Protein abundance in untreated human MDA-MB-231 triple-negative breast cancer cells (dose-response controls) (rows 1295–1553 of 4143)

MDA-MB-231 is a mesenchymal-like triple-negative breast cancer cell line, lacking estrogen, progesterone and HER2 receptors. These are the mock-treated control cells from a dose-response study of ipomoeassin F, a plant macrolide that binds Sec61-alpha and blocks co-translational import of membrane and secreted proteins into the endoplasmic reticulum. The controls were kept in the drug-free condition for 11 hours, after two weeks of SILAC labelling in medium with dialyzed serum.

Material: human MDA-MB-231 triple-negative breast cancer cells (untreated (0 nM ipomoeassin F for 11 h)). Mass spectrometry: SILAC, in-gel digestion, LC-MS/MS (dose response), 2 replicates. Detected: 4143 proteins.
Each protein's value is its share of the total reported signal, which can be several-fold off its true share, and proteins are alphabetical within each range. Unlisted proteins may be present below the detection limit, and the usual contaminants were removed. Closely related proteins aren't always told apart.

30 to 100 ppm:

• ABHD14B
• ACAA2
• ACBD3
• ACOT13
• ACTR1B
• ADH5
• ADI1
• AKR1A1
• AKR1C3
• AKR1D1
• ALDH1B1
• ANLN
• AP1B1
• ARHGAP1
• ARHGEF1
• ARHGEF2
• ARL2
• ARL6IP5
• ARMC6
• ARPC5L
• ATP5ME
• ATP6V1C1
• ATP6V1G1
• ATXN2L
• B2M
• BLMH
• BOLA2
• BTF3L4
• CARHSP1
• CCDC50
• CD151
• CDA
• CEP290
• CHLSN
• CHMP1A
• CHMP5
• CIAPIN1
• CKAP5
• CLIP2
• CLPTM1
• CLUH
• CNPY2
• COMT
• COPS5
• COPS6
• COPS7A
• COX6B1
• COX7A2
• CRYZ
• CSNK2B
• CSTF1
• CSTF3
• CTBP1
• CTSA
• CYB5B
• CYB5R1
• CZIB
• DCTD
• DDX46
• DFFA
• DHX30
• DNAJC3
• DNAJC8
• DRAP1
• DTD1
• DUSP3
• DYNLT1
• ECPAS
• EIF2B2
• EIF2B4
• EMC2
• ENSA
• ESD
• EXOSC4
• EXOSC6
• F3
• FAF2
• FAM107B
• FLII
• FLOT2
• FTSJ3
• GALE
• GALK1
• GAPVD1
• GET4
• GNA11
• GNB2
• GNE
• GNG12
• GNPDA1
• GNPNAT1
• GPD2
• GPX1
• GRSF1
• GRWD1
• GSR
• GTF2F1
• GTF2F2
• H1-10
• HCFC1
• HEXIM1
• HSPBP1
• IDH3B
• IFI16
• IFIT1
• IL18
• ILK
• ITGA6
• ITPA
• KGD4
• KPNA3
• KRI1
• LARP1
• LETM1
• LGALS3BP
• LSM12
• LSM4
• LUC7L
• MACF1
• MAVS
• MCM5
• MEA1
• MMUT
• MRPL11
• MRPL15
• MRPS22
• MRPS7
• MSRA
• MT1H/MT1HL1
• MT2A/MT1M/MT1X/…
• MYCBP
• MYL3/MYL1
• NAT10
• NCAPD2
• NCAPH
• NDUFB10
• NECAP2
• NELFE
• NHP2
• NOMO1
• NOSIP
• NRDC
• NT5C2
• NTMT1
• NUDT4B
• NUP43
• OSBP
• OSGEP
• OSTF1
• P3H1
• PACSIN2
• PALLD
• PCYOX1
• PDCD6
• PDE12
• PES1
• PFKL
• PGAM5
• PICALM
• PIN4
• PITRM1
• PLAA
• PLOD1
• PML
• PNN
• PNPO
• POLR2B
• POLR2E
• POLR2H
• PPCS
• PPL
• PPP1R7
• PPT1
• PSMB9
• PSMD10
• PSMF1
• PSMG1
• PSMG2
• PTK7
• PTPA
• PTRHD1
• PTTG1IP
• PYCR3
• RAB1A
• RAP2B
• RBM12
• RBMS2
• RBX1
• RFC5
• RHEB
• RO60
• RPA3
• RPL7L1
• RRM1
• RRP1
• RRP9
• SAFB
• SAP18
• SART1
• SCAF8
• SCAMP3
• SDCBP
• SEC23IP
• SEC61A1/SEC61A2
• SF3B5
• SH3GL1
• SH3GLB1
• SHROOM2
• SLC25A1
• SLC25A22
• SLC7A5
• SLK
• SMARCA5
• SMC3
• SOD2
• SPAG9
• SPANXB1
• SPCS3
• SPTLC1
• SRP54
• STAT3
• STK10
• SUCLA2
• SUPT5H
• TAPBP
• TBCC
• TBCD
• TCEA1
• TEX264
• THOP1
• TIMM8A
• TK1
• TMA7
• TMCO1
• TMEM33
• TNKS1BP1
• TP53RK
• TST
• TTLL12
• TWF1
• UBE2Z
• UBR4
• UBXN1
• UCHL5
• UCK2
• UGGT1
• UNC45A
• UQCRB
• UQCRFS1
• VPS28
• VTA1
• WDR36
• WDR44
• WDR77
• XPNPEP1
• YTHDF1
• YTHDF2
• ZFR
• ZNF207